== Transient receptor potential cation channel subfamily V member 2 (TRPV2), Sus scrofa [F1SDE4] ==

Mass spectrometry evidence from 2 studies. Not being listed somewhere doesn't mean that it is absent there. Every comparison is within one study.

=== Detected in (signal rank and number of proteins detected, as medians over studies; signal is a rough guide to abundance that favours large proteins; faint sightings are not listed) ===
* proximal colon [no. 1600 of 3500 (1 study)]
* caudate nucleus [no. 2100 of 5100 (1 study)]
* cerebral cortex [no. 2600 of 4600 (1 study)]